**3-ketoacyl-(acyl-carrier-protein) reductase (TGGT1_217740), Toxoplasma gondii**

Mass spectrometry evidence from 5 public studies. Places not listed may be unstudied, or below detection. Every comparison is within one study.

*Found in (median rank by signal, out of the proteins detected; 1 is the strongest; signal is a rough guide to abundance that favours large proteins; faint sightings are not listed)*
• tachyzoites  #430 of 4400 (3 studies, 390 to 930)
• cultured cells  #460 of 2600 (1 study)

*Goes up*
• cultured human cells; Toxoplasma gondii infection vs uninfected: quantified only in infected (n=6)